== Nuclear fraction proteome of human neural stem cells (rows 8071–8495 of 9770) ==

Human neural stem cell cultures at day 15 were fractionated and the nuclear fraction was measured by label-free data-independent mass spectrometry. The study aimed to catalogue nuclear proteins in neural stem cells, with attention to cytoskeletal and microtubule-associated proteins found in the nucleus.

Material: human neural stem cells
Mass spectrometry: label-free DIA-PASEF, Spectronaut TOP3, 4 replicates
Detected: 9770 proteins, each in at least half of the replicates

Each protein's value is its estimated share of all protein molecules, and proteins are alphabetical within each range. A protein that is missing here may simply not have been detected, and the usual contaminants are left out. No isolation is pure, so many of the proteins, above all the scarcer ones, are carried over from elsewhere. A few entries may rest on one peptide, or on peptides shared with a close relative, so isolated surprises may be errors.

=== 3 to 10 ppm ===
Phospholipid-transporting ATPase ABCA3 (ABCA3) [Q99758]
ATP-binding cassette sub-family B member 6 (ABCB6) [Q9NP58]
Alpha/beta hydrolase domain-containing protein 17A (ABHD17A) [Q96GS6]
Alpha/beta hydrolase domain-containing protein 17C (ABHD17C) [Q6PCB6]
Isobutyryl-CoA dehydrogenase, mitochondrial (ACAD8) [Q9UKU7]
Arf-GAP with coiled-coil, ANK repeat and PH domain-containing protein 2 (ACAP2) [Q15057]
Acetyl-coenzyme A synthetase, cytoplasmic (ACSS2) [Q9NR19]
Adenylate cyclase type 2 (ADCY2) [Q08462]
Adenylate cyclase type 7 (ADCY7) [P51828]
A-kinase anchor protein 10, mitochondrial (AKAP10) [O43572]
A-kinase anchor protein 7 isoform gamma (AKAP7) [Q9P0M2]
Aldo-keto reductase family 1 member D1 (AKR1D1) [P51857]
UDP-N-acetylglucosamine transferase subunit ALG13 (ALG13) [Q9NP73]
Polyunsaturated fatty acid lipoxygenase ALOX15 (ALOX15) [P16050]
Amphoterin-induced protein 3 (AMIGO3) [Q86WK7]
Anaphase-promoting complex subunit 16 (ANAPC16) [Q96DE5]
Protein angel homolog 1 (ANGEL1) [Q9UNK9]
Ankyrin repeat and fibronectin type-III domain-containing protein 1 (ANKFN1) [Q8N957]
Ankyrin repeat domain-containing protein 26 (ANKRD26) [Q9UPS8]
Ankyrin repeat domain-containing protein 54 (ANKRD54) [Q6NXT1]
Anosmin-1 (ANOS1) [P23352]
AP-5 complex subunit zeta-1 (AP5Z1) [O43299]
Apolipoprotein L2 (APOL2) [Q9BQE5]
Arf-GAP with Rho-GAP domain, ANK repeat and PH domain-containing protein 3 (ARAP3) [Q8WWN8]
Rho guanine nucleotide exchange factor 9 (ARHGEF9) [O43307]
AT-rich interactive domain-containing protein 5B (ARID5B) [Q14865]
Armadillo repeat-containing X-linked protein 4 (ARMCX4) [Q5H9R4]
Arpin (ARPIN) [Q7Z6K5]
Homeobox protein ARX (ARX) [Q96QS3]
ATPase family AAA domain-containing protein 3B (ATAD3B) [Q5T9A4]
ATM interactor (ATMIN) [O43313]
Polyamine-transporting ATPase 13A2 (ATP13A2) [Q9NQ11]
Copper-transporting ATPase 1 (ATP7A) [Q04656]
Copper-transporting ATPase 2 (ATP7B) [P35670]
BAH and coiled-coil domain-containing protein 1 (BAHCC1) [Q9P281]
Breast cancer anti-estrogen resistance protein 1 (BCAR1) [P56945]
B-cell lymphoma 6 protein (BCL6) [P41182]
Biogenesis of lysosome-related organelles complex 1 subunit 6 (BLOC1S6) [Q9UL45]
Bridge-like lipid transfer protein family member 3B (BLTP3B) [A0JNW5]
Bone morphogenetic protein receptor type-2 (BMPR2) [Q13873]
BTB/POZ domain-containing protein 2 (BTBD2) [Q9BX70]
Uncharacterized protein C1orf50 (C1orf50) [Q9BV19]
UPF0561 protein C2orf68 (C2orf68) [Q2NKX9]
Calmodulin-lysine N-methyltransferase (CAMKMT) [Q7Z624]
Cullin-associated NEDD8-dissociated protein 2 (CAND2) [O75155]
Caspase recruitment domain-containing protein 19 (CARD19) [Q96LW7]
Caskin-2 (CASKIN2) [Q8WXE0]
Caspase-2 (CASP2) [P42575]
Coiled-coil domain-containing protein 152 (CCDC152) [Q4G0S7]
Cyclin-J (CCNJ) [Q5T5M9]
Centriolar coiled-coil protein of 110 kDa (CCP110) [O43303]
Cadherin-20 (CDH20) [Q9HBT6]
Cysteine-rich DPF motif domain-containing protein 1 (CDPF1) [Q6NVV7]
Cerebellar degeneration-related protein 2 (CDR2) [Q01850]
Phosphatidate cytidylyltransferase 1 (CDS1) [Q92903]
Centrosomal protein of 135 kDa (CEP135) [Q66GS9]
Centrosomal protein 20 (CEP20) [Q96NB1]
Centrosomal protein of 95 kDa (CEP95) [Q96GE4]
Cingulin-like protein 1 (CGNL1) [Q0VF96]
Cell growth regulator with RING finger domain protein 1 (CGRRF1) [Q99675]
Chondroitin sulfate synthase 2 (CHPF) [Q8IZ52]
Claudin-1 (CLDN1) [O95832]
COX assembly mitochondrial protein 2 homolog (CMC2) [Q9NRP2]
Cytochrome c oxidase assembly factor 1 homolog (COA1) [Q9GZY4]
Cytochrome c oxidase assembly factor 5 (COA5) [Q86WW8]
Conserved oligomeric Golgi complex subunit 8 (COG8) [Q96MW5]
Cytochrome c oxidase assembly protein COX11, mitochondrial (COX11) [Q9Y6N1]
Heme A synthase COX15 (COX15) [Q7KZN9]
Carboxypeptidase Z (CPZ) [Q66K79]
Cardiolipin synthase (CMP-forming) (CRLS1) [Q9UJA2]
Quinone oxidoreductase (CRYZ) [Q08257]
Chondroitin sulfate N-acetylgalactosaminyltransferase 2 (CSGALNACT2) [Q8N6G5]
Cytoplasmic tRNA 2-thiolation protein 1 (CTU1) [Q7Z7A3]
C-X-C chemokine receptor type 4 (CXCR4) [P61073]
DDB1- and CUL4-associated factor 16 (DCAF16) [Q9NXF7]
Netrin receptor DCC (DCC) [P43146]
Probable ATP-dependent RNA helicase DDX60 (DDX60) [Q8IY21]
Diacylglycerol kinase epsilon (DGKE) [P52429]
Diacylglycerol kinase zeta (DGKZ) [Q13574]
ATP synthase subunit s, mitochondrial (DMAC2L) [Q99766]
DnaJ homolog subfamily B member 9 (DNAJB9) [Q9UBS3]
DnaJ homolog subfamily C member 30, mitochondrial (DNAJC30) [Q96LL9]
Diphthine methyltransferase (DPH7) [Q9BTV6]
Dipeptidyl peptidase 9 (DPP9) [Q86TI2]
Dermatan-sulfate epimerase (DSE) [Q9UL01]
Dual specificity tyrosine-phosphorylation-regulated kinase 1B (DYRK1B) [Q9Y463]
E3 ubiquitin-protein ligase DZIP3 (DZIP3) [Q86Y13]
Endothelin receptor type B (EDNRB) [P24530]
Erythroid differentiation-related factor 1 (EDRF1) [Q3B7T1]
EGF-containing fibulin-like extracellular matrix protein 1 (EFEMP1) [Q12805]
Eukaryotic translation initiation factor 4E-binding protein 1 (EIF4EBP1) [Q13541]
Very long chain fatty acid elongase 6 (ELOVL6) [Q9H5J4]
Protein ENTREP3 (ENTREP3) [P81408]
EGF domain-specific O-linked N-acetylglucosamine transferase (EOGT) [Q5NDL2]
DNA excision repair protein ERCC-6 (ERCC6) [Q03468]
Ewing's tumor-associated antigen 1 (ETAA1) [Q9NY74]
EVI5-like protein (EVI5L) [Q96CN4]
Envoplakin (EVPL) [Q92817]
Exonuclease 1 (EXO1) [Q9UQ84]
Exocyst complex component 6 (EXOC6) [Q8TAG9]
Oxaloacetate tautomerase FAHD2B, mitochondrial (FAHD2B) [Q6P2I3]
Protein FAM110B (FAM110B) [Q8TC76]
Protein FAM118A (FAM118A) [Q9NWS6]
Protein FAM161A (FAM161A) [Q3B820]
Protein FAM89A (FAM89A) [Q96GI7]
Filamin-binding LIM protein 1 (FBLIM1) [Q8WUP2]
F-box/LRR-repeat protein 14 (FBXL14) [Q8N1E6]
F-box/LRR-repeat protein 2 (FBXL2) [Q9UKC9]
F-box/LRR-repeat protein 7 (FBXL7) [Q9UJT9]
F-box only protein 46 (FBXO46) [Q6PJ61]
F-BAR domain only protein 2 (FCHO2) [Q0JRZ9]
F-BAR and double SH3 domains protein 2 (FCHSD2) [O94868]
Fez family zinc finger protein 2 (FEZF2) [Q8TBJ5]
Fibroblast growth factor receptor 2 (FGFR2) [P21802]
FHF complex subunit HOOK-interacting protein 1B (FHIP1B) [Q8N612]
Filamin A-interacting protein 1-like (FILIP1L) [Q4L180]
Formin-like protein 3 (FMNL3) [Q8IVF7]
Glutamate carboxypeptidase 2 (FOLH1) [Q04609]
FERM domain-containing protein 8 (FRMD8) [Q9BZ67]
Furin (FURIN) [P09958]
Frizzled-6 (FZD6) [O60353]
UDP-glucose 4-epimerase (GALE) [Q14376]
Polypeptide N-acetylgalactosaminyltransferase 4 (GALNT4) [Q8N4A0]
GRB2-associated and regulator of MAPK protein 2 (GAREM2) [Q75VX8]
Granule associated Rac and RHOG effector protein 1 (GARRE1) [O15063]
Glutamyl-tRNA(Gln) amidotransferase subunit B, mitochondrial (GATB) [O75879]
Gem-associated protein 7 (GEMIN7) [Q9H840]
Glutaredoxin-1 (GLRX) [P35754]
Guanine nucleotide-binding protein subunit beta-5 (GNB5) [O14775]
Golgin subfamily A member 4 (GOLGA4) [Q13439]
G patch domain and ankyrin repeat-containing protein 1 (GPANK1) [O95872]
GPN-loop GTPase 2 (GPN2) [Q9H9Y4]
G protein-regulated inducer of neurite outgrowth 1 (GPRIN1) [Q7Z2K8]
Protein Aster-C (GRAMD1C) [Q8IYS0]
Glutamate receptor-interacting protein 1 (GRIP1) [Q9Y3R0]
G protein-coupled receptor kinase 5 (GRK5) [P34947]
Growth hormone-regulated TBC protein 1 (GRTP1) [Q5TC63]
Glutathione S-transferase theta-1 (GSTT1) [P30711]
Very-long-chain (3R)-3-hydroxyacyl-CoA dehydratase 4 (HACD4) [Q5VWC8]
2-hydroxyacyl-CoA lyase 1 (HACL1) [Q9UJ83]
Histidine ammonia-lyase (HAL) [P42357]
Histone deacetylase 7 (HDAC7) [Q8WUI4]
Highly divergent homeobox (HDX) [Q7Z353]
Probable E3 ubiquitin-protein ligase HECTD2 (HECTD2) [Q5U5R9]
E3 ubiquitin-protein ligase HECTD3 (HECTD3) [Q5T447]
Homeobox protein Hox-C13 (HOXC13) [P31276]
Hippocalcin-like protein 1 (HPCAL1) [P37235]
BLOC-2 complex member HPS3 (HPS3) [Q969F9]
BLOC-2 complex member HPS5 (HPS5) [Q9UPZ3]
Gamma-interferon-inducible lysosomal thiol reductase (IFI30) [P13284]
Interferon-related developmental regulator 1 (IFRD1) [O00458]
Type II inositol 1,4,5-trisphosphate 5-phosphatase (INPP5B) [P32019]
Insulin receptor substrate 4 (IRS4) [O14654]
Integrin beta-1-binding protein 1 (ITGB1BP1) [O14713]
Inositol 1,4,5-trisphosphate-gated calcium channel ITPR3 (ITPR3) [Q14573]
Janus kinase and microtubule-interacting protein 2 (JAKMIP2) [Q96AA8]
Transcription factor Jun (JUN) [P05412]
Kalirin (KALRN) [O60229]
Katanin-interacting protein (KATNIP) [O60303]
Kelch repeat and BTB domain-containing protein 6 (KBTBD6) [Q86V97]
BTB/POZ domain-containing protein KCTD2 (KCTD2) [Q14681]
BTB/POZ domain-containing protein KCTD6 (KCTD6) [Q8NC69]
ER lumen protein-retaining receptor 2 (KDELR2) [P33947]
Protein KHNYN (KHNYN) [O15037]
Kinesin-like protein KIF3C (KIF3C) [O14782]
Kinesin-associated protein 3 (KIFAP3) [Q92845]
Krueppel-like factor 10 (KLF10) [Q13118]
Kelch domain-containing protein 3 (KLHDC3) [Q9BQ90]
Kelch-like protein 5 (KLHL5) [Q96PQ7]
Kelch-like protein 9 (KLHL9) [Q9P2J3]
Lysine-rich coiled-coil protein 1 (KRCC1) [Q9NPI7]
Krev interaction trapped protein 1 (KRIT1) [O00522]
LINE-1 type transposase domain-containing protein 1 (L1TD1) [Q5T7N2]
Serine/threonine-protein kinase LATS2 (LATS2) [Q9NRM7]
Lipid droplet assembly factor 1 (LDAF1) [Q96B96]
Left-right determination factor 1 (LEFTY1) [O75610]
Uncharacterized protein encoded by LINC02872 (LINC02872) [A2RU37]
Lysosomal cobalamin transport escort protein LMBD1 (LMBRD1) [Q9NUN5]
Phosphatidate phosphatase LPIN1 (LPIN1) [Q14693]
MAM domain-containing protein 2 (MAMDC2) [Q7Z304]
Amine oxidase [flavin-containing] B (MAOB) [P27338]
Mitogen-activated protein kinase 11 (MAPK11) [Q15759]
MAP kinase-activated protein kinase 5 (MAPKAPK5) [Q8IW41]
MAP/microtubule affinity-regulating kinase 4 (MARK4) [Q96L34]
DNA helicase MCM9 (MCM9) [Q9NXL9]
UNC93-like protein MFSD11 (MFSD11) [O43934]
Mirror-image polydactyly gene 1 protein (MIPOL1) [Q8TD10]
Target of rapamycin complex subunit LST8 (MLST8) [Q9BVC4]
Max-like protein X (MLX) [Q9UH92]
MLX-interacting protein (MLXIP) [Q9HAP2]
Neprilysin (MME) [P08473]
Matrix metalloproteinase-16 (MMP16) [P51512]
Molybdenum cofactor biosynthesis protein 1 (MOCS1) [Q9NZB8]
Vacuolar fusion protein MON1 homolog B (MON1B) [Q7L1V2]
Maestro heat-like repeat-containing protein family member 1 (MROH1) [Q8NDA8]
Large ribosomal subunit protein mL52 (MRPL52) [Q86TS9]
Transcription termination factor 2, mitochondrial (MTERF2) [Q49AM1]
Methylenetetrahydrofolate reductase (NADPH) (MTHFR) [P42898]
Myotrophin (MTPN) [P58546]
Methionine synthase reductase (MTRR) [Q9UBK8]
N-alpha-acetyltransferase 38, NatC auxiliary subunit (NAA38) [Q9BRA0]
NAD kinase (NADK) [O95544]
Nucleosome assembly protein 1-like 5 (NAP1L5) [Q96NT1]
Neurocan core protein (NCAN) [O14594]
Nuclear receptor coactivator 2 (NCOA2) [Q15596]
Protein NDRG4 (NDRG4) [Q9ULP0]
Bifunctional heparan sulfate N-deacetylase/N-sulfotransferase 1 (NDST1) [P52848]
NADH dehydrogenase (ubiquinone) complex I, assembly factor 6 (NDUFAF6) [Q330K2]
NADH dehydrogenase [ubiquinone] iron-sulfur protein 6, mitochondrial (NDUFS6) [O75380]
Serine/threonine-protein kinase Nek3 (NEK3) [P51956]
Neuralized-like protein 4 (NEURL4) [Q96JN8]
Neurofascin (NFASC) [O94856]
NHL repeat-containing protein 3 (NHLRC3) [Q5JS37]
Actin remodeling regulator NHS (NHS) [Q6T4R5]
NHS-like protein 2 (NHSL2) [Q5HYW2]
Sodium/potassium-transporting ATPase subunit beta-1-interacting protein 1 (NKAIN1) [Q4KMZ8]
Homeobox protein Nkx-2.1 (NKX2-1) [P43699]
Neuroligin-4, Y-linked (NLGN4Y) [Q8NFZ3]
Serine/threonine-protein kinase NLK (NLK) [Q9UBE8]
Nephrocystin-1 (NPHP1) [O15259]
Nephrocystin-4 (NPHP4) [O75161]
Atrial natriuretic peptide receptor 2 (NPR2) [P20594]
Notch-regulated ankyrin repeat-containing protein (NRARP) [Q7Z6K4]
Uridine diphosphate glucose pyrophosphatase NUDT14 (NUDT14) [O95848]
Mitochondrial coenzyme A diphosphatase NUDT8 (NUDT8) [Q8WV74]
Ornithine decarboxylase (ODC1) [P11926]
Oligophrenin-1 (OPHN1) [O60890]
Oxysterol-binding protein-related protein 7 (OSBPL7) [Q9BZF2]
Osteoclast-stimulating factor 1 (OSTF1) [Q92882]
OTU domain-containing protein 3 (OTUD3) [Q5T2D3]
Inactive serine protease PAMR1 (PAMR1) [Q6UXH9]
Pantothenate kinase 1 (PANK1) [Q8TE04]
Membrane progestin receptor epsilon (PAQR9) [Q6ZVX9]
Beta-parvin (PARVB) [Q9HBI1]
Protocadherin-17 (PCDH17) [O14917]
Protocadherin alpha-12 (PCDHA12) [Q9UN75]
Protocadherin gamma-C4 (PCDHGC4) [Q9Y5F7]
Polycomb group RING finger protein 3 (PCGF3) [Q3KNV8]
Proprotein convertase subtilisin/kexin type 9 (PCSK9) [Q8NBP7]
Myomegalin (PDE4DIP) [Q5VU43]
High affinity 3',5'-cyclic-AMP phosphodiesterase 7A (PDE7A) [Q13946]
Serine/threonine-protein kinase PDIK1L (PDIK1L) [Q8N165]
E3 ubiquitin-protein ligase pellino homolog 1 (PELI1) [Q96FA3]
Protein PET117 homolog, mitochondrial (PET117) [Q6UWS5]
Peroxisomal ATPase PEX1 (PEX1) [O43933]
Peroxisomal membrane protein 11C (PEX11G) [Q96HA9]
Peroxisomal membrane protein PEX16 (PEX16) [Q9Y5Y5]
Peroxisomal targeting signal 2 receptor (PEX7) [O00628]
6-phosphofructo-2-kinase/fructose-2,6-bisphosphatase 4 (PFKFB4) [Q16877]
Geranylgeranyl transferase type-1 subunit beta (PGGT1B) [P53609]
Phosphorylase b kinase regulatory subunit beta (PHKB) [Q93100]
Pleckstrin homology-like domain family A member 3 (PHLDA3) [Q9Y5J5]
Phosphatidylinositol 4-kinase beta (PI4KB) [Q9UBF8]
PRKCA-binding protein (PICK1) [Q9NRD5]
Phosphatidylinositol N-acetylglucosaminyltransferase subunit A (PIGA) [P37287]
GPI alpha-1,6-mannosyltransferase 2 (PIGV) [Q9NUD9]
Phosphatidylinositol 3-kinase regulatory subunit alpha (PIK3R1) [P27986]
1-phosphatidylinositol 4,5-bisphosphate phosphodiesterase gamma-2 (PLCG2) [P16885]
Pleckstrin homology domain-containing family F member 1 (PLEKHF1) [Q96S99]
Perilipin-2 (PLIN2) [Q99541]
Plexin-A2 (PLXNA2) [O75051]
Paraneoplastic antigen Ma3 (PNMA3) [Q9UL41]
Phosphopantothenoylcysteine decarboxylase (PPCDC) [Q96CD2]
Protein phosphatase 1 regulatory subunit 35 (PPP1R35) [Q8TAP8]
Phosphatidylinositol 3,4,5-trisphosphate-dependent Rac exchanger 2 protein (PREX2) [Q70Z35]
Protein kinase C epsilon type (PRKCE) [Q02156]
Protein kinase C zeta type (PRKCZ) [Q05513]
cGMP-dependent protein kinase 1 (PRKG1) [Q13976]
Proteasome assembly chaperone 4 (PSMG4) [Q5JS54]
Protein tyrosine phosphatase type IVA 3 (PTP4A3) [O75365]
Receptor-type tyrosine-protein phosphatase delta (PTPRD) [P23468]
Purine-rich element-binding protein gamma (PURG) [Q9UJV8]
tRNA pseudouridine synthase-like 1 (PUSL1) [Q8N0Z8]
PWWP domain-containing protein 2B (PWWP2B) [Q6NUJ5]
Paxillin (PXN) [P49023]
R3H domain-containing protein 4 (R3HDM4) [Q96D70]
Rab11 family-interacting protein 3 (RAB11FIP3) [O75154]
Rab11 family-interacting protein 5 (RAB11FIP5) [Q9BXF6]
Ras-related protein Rab-38 (RAB38) [P57729]
Rab-3A-interacting protein (RAB3IP) [Q96QF0]
Geranylgeranyl transferase type-2 subunit beta (RABGGTB) [P53611]
DNA repair protein RAD51 homolog 3 (RAD51C) [O43502]
Ras-associating and dilute domain-containing protein (RADIL) [Q96JH8]
Ras association domain-containing protein 2 (RASSF2) [P50749]
RNA-binding protein 48 (RBM48) [Q5RL73]
RCC1 and BTB domain-containing protein 2 (RCBTB2) [O95199]
RCC1 domain-containing protein 1 (RCCD1) [A6NED2]
Receptor expression-enhancing protein 1 (REEP1) [Q9H902]
RNA exonuclease 5 (REXO5) [Q96IC2]
Inactive rhomboid protein 1 (RHBDF1) [Q96CC6]
RNA ligase 1 (RLIG1) [Q8N999]
E3 ubiquitin-protein transferase RMND5A (RMND5A) [Q9H871]
E3 ubiquitin-protein ligase RNF10 (RNF10) [Q8N5U6]
RING finger protein 11 (RNF11) [Q9Y3C5]
RING finger protein 122 (RNF122) [Q9H9V4]
E3 ubiquitin-protein ligase RNF139 (RNF139) [Q8WU17]
E3 ubiquitin-protein ligase RNF31 (RNF31) [Q96EP0]
Ribosomal protein S6 kinase alpha-2 (RPS6KA2) [Q15349]
RNA polymerase I-specific transcription initiation factor RRN3 (RRN3) [Q9NYV6]
Serine dehydratase-like (SDSL) [Q96GA7]
Selenoprotein M (SELENOM) [Q8WWX9]
Serpin B10 (SERPINB10) [P48595]
Pigment epithelium-derived factor (SERPINF1) [P36955]
Histone-lysine N-methyltransferase SETDB2 (SETDB2) [Q96T68]
Sideroflexin-3 (SFXN3) [Q9BWM7]
Beta-sarcoglycan (SGCB) [Q16585]
Small glutamine-rich tetratricopeptide repeat-containing protein beta (SGTB) [Q96EQ0]
SH2B adapter protein 1 (SH2B1) [Q9NRF2]
SH2B adapter protein 2 (SH2B2) [O14492]
SH3 domain-binding protein 5-like (SH3BP5L) [Q7L8J4]
SH3 domain-containing kinase-binding protein 1 (SH3KBP1) [Q96B97]
SH3 and PX domain-containing protein 2A (SH3PXD2A) [Q5TCZ1]
SHC-transforming protein 1 (SHC1) [P29353]
Serine/threonine-protein kinase SIK2 (SIK2) [Q9H0K1]
Mitochondrial S-adenosylmethionine carrier protein (SLC25A26) [Q70HW3]
Solute carrier family 25 member 44 (SLC25A44) [Q96H78]
Proton myo-inositol cotransporter (SLC2A13) [Q96QE2]
CMP-sialic acid transporter (SLC35A1) [P78382]
Proton-coupled amino acid transporter 1 (SLC36A1) [Q7Z2H8]
Nonsense-mediated mRNA decay factor SMG5 (SMG5) [Q9UPR3]
Sphingomyelin phosphodiesterase (SMPD1) [P17405]
Single-strand selective monofunctional uracil DNA glycosylase (SMUG1) [Q53HV7]
E3 ubiquitin-protein ligase SMURF2 (SMURF2) [Q9HAU4]
Protein-lysine N-methyltransferase SMYD4 (SMYD4) [Q8IYR2]
Synaptosomal-associated protein 25 (SNAP25) [P60880]
Alpha-synuclein (SNCA) [P37840]
Sorting nexin-7 (SNX7) [Q9UNH6]
Protein sprouty homolog 1 (SPRY1) [O43609]
Sterol regulatory element-binding protein 1 (SREBF1) [P36956]
Surfeit locus protein 2 (SURF2) [Q15527]
Ras/Rap GTPase-activating protein SynGAP (SYNGAP1) [Q96PV0]
Synaptojanin-2 (SYNJ2) [O15056]
Synaptopodin (SYNPO) [Q8N3V7]
Synaptotagmin-17 (SYT17) [Q9BSW7]
Synaptotagmin-like protein 2 (SYTL2) [Q9HCH5]
Serine/threonine-protein kinase TAO3 (TAOK3) [Q9H2K8]
Antigen peptide transporter 1 (TAP1) [Q03518]
3'-5' RNA nuclease TATDN2 (TATDN2) [Q93075]
TBCC domain-containing protein 1 (TBCCD1) [Q9NVR7]
Transcription elongation factor A protein-like 1 (TCEAL1) [Q15170]
Transcription factor 7 (TCF7) [P36402]
Tudor domain-containing protein 7 (TDRD7) [Q8NHU6]
Poly(A) RNA polymerase GLD2 (TENT2) [Q6PIY7]
Transcription factor AP-2-beta (TFAP2B) [Q92481]
Transforming growth factor beta receptor type 3 (TGFBR3) [Q03167]
Protein-glutamine gamma-glutamyltransferase 2 (TGM2) [P21980]
THAP domain-containing protein 10 (THAP10) [Q9P2Z0]
Thrombospondin type-1 domain-containing protein 4 (THSD4) [Q6ZMP0]
U6 snRNA (guanine-N(2))-methyltransferase THUMPD2 (THUMPD2) [Q9BTF0]
Mitochondrial import inner membrane translocase subunit Tim17-A (TIMM17A) [Q99595]
Mitochondrial import inner membrane translocase subunit Tim9 (TIMM9) [Q9Y5J7]
TM2 domain-containing protein 2 (TM2D2) [Q9BX73]
Protein O-mannosyl-transferase TMEM260 (TMEM260) [Q9NX78]
Transmembrane protein 69 (TMEM69) [Q5SWH9]
Transmembrane protein 87B (TMEM87B) [Q96K49]
Protein O-mannosyl-transferase TMTC4 (TMTC4) [Q5T4D3]
Tumor necrosis factor receptor superfamily member 12A (TNFRSF12A) [Q9NP84]
Tubulin polyglutamylase complex subunit 1 (TPGS1) [Q6ZTW0]
Tubulin polyglutamylase complex subunit 2 (TPGS2) [Q68CL5]
E3 ubiquitin-protein ligase TRAIP (TRAIP) [Q9BWF2]
Trafficking protein particle complex subunit 6A (TRAPPC6A) [O75865]
E3 ubiquitin-protein ligase TRIM32 (TRIM32) [Q13049]
E3 ubiquitin-protein ligase TRIM41 (TRIM41) [Q8WV44]
Tripartite motif-containing protein 44 (TRIM44) [Q96DX7]
tRNA dimethylallyltransferase (TRIT1) [Q9H3H1]
tRNA methyltransferase 10 homolog A (TRMT10A) [Q8TBZ6]
tRNA:m(4)X modification enzyme TRM13 homolog (TRMT13) [Q9NUP7]
Hamartin (TSC1) [Q92574]
Teashirt homolog 2 (TSHZ2) [Q9NRE2]
Tetraspanin-31 (TSPAN31) [Q12999]
Tetraspanin-5 (TSPAN5) [P62079]
Tetratricopeptide repeat protein 8 (TTC8) [Q8TAM2]
Tubulin epsilon chain (TUBE1) [Q9UJT0]
Twisted gastrulation protein homolog 1 (TWSG1) [Q9GZX9]
Thioredoxin-like protein 4B (TXNL4B) [Q9NX01]
Ubiquitin-conjugating enzyme E2 D1 (UBE2D1) [P51668]
NEDD8-conjugating enzyme UBE2F (UBE2F) [Q969M7]
Ubiquitin-protein ligase E3B (UBE3B) [Q7Z3V4]
E3 ubiquitin-protein ligase UBR2 (UBR2) [Q8IWV8]
Uridine-cytidine kinase 1 (UCK1) [Q9HA47]
Uridine-cytidine kinase-like 1 (UCKL1) [Q9NWZ5]
Ubiquitin carboxyl-terminal hydrolase 25 (USP25) [Q9UHP3]
Ubiquitin carboxyl-terminal hydrolase 33 (USP33) [Q8TEY7]
Ubiquitin carboxyl-terminal hydrolase 37 (USP37) [Q86T82]
Vasorin (VASN) [Q6EMK4]
Very low-density lipoprotein receptor (VLDLR) [P98155]
Vacuolar protein sorting-associated protein 26C (VPS26C) [O14972]
Vacuolar protein sorting-associated protein 37D (VPS37D) [Q86XT2]
WD repeat and FYVE domain-containing protein 3 (WDFY3) [Q8IZQ1]
WD repeat domain phosphoinositide-interacting protein 2 (WIPI2) [Q9Y4P8]
Wilms tumor protein 1-interacting protein (WTIP) [A6NIX2]
Protein WWC2 (WWC2) [Q6AWC2]
Xin actin-binding repeat-containing protein 2 (XIRP2) [A4UGR9]
XK-related protein 5 (XKR5) [Q6UX68]
XK-related protein 6 (XKR6) [Q5GH73]
Zinc finger and BTB domain-containing protein 25 (ZBTB25) [P24278]
Zinc finger and BTB domain-containing protein 4 (ZBTB4) [Q9P1Z0]
Zinc finger and BTB domain-containing protein 45 (ZBTB45) [Q96K62]
Zinc finger and BTB domain-containing protein 7B (ZBTB7B) [O15156]
Zinc finger and BTB domain-containing protein 8A (ZBTB8A) [Q96BR9]
Protein archease (ZBTB8OS) [Q8IWT0]
Palmitoyltransferase ZDHHC8 (ZDHHC8) [Q9ULC8]
Protein zer-1 homolog (ZER1) [Q7Z7L7]
Pancreatic adenocarcinoma up-regulated factor (ZG16B) [Q96DA0]
Zinc finger MYM-type protein 5 (ZMYM5) [Q9UJ78]
Zinc finger protein 114 (ZNF114) [Q8NC26]
Zinc finger protein 239 (ZNF239) [Q16600]
Zinc finger protein 253 (ZNF253) [O75346]
Zinc finger protein 273 (ZNF273) [Q14593]
Zinc finger protein 337 (ZNF337) [Q9Y3M9]
Zinc finger protein 345 (ZNF345) [Q14585]
Zinc finger protein 407 (ZNF407) [Q9C0G0]
Zinc finger protein 562 (ZNF562) [Q6V9R5]
Zinc finger protein 566 (ZNF566) [Q969W8]
Zinc finger protein 584 (ZNF584) [Q8IVC4]
Zinc finger protein 620 (ZNF620) [Q6ZNG0]
Zinc finger protein 623 (ZNF623) [O75123]
Zinc finger protein 675 (ZNF675) [Q8TD23]
Zinc finger protein 696 (ZNF696) [Q9H7X3]
Putative zinc finger protein 730 (ZNF730) [Q6ZMV8]
Zinc finger protein 749 (ZNF749) [O43361]
Zinc finger protein 845 (ZNF845) [Q96IR2]
Zinc finger protein 91 (ZNF91) [Q05481]
U2 small nuclear ribonucleoprotein auxiliary factor 35 kDa subunit-related protein 2 (ZRSR2) [Q15696]
Zinc finger SWIM domain-containing protein 1 (ZSWIM1) [Q9BR11]